== VSX2 – Visual system homeobox 2, Homo sapiens ==

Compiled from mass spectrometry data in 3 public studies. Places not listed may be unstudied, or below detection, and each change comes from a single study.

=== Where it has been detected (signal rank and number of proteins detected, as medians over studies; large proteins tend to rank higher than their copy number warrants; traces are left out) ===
- iPSC-derived neural cells  rank 3200 of 8300 (1 study)
- iPSC-derived dopaminergic neurons  rank 4400 of 8800 (1 study)

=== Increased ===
- human neural stem cells differentiated in culture for 14 days vs human neural stem cells in culture; 14 days of differentiation (PBS) vs undifferentiated: quantified only in PBS (n=3)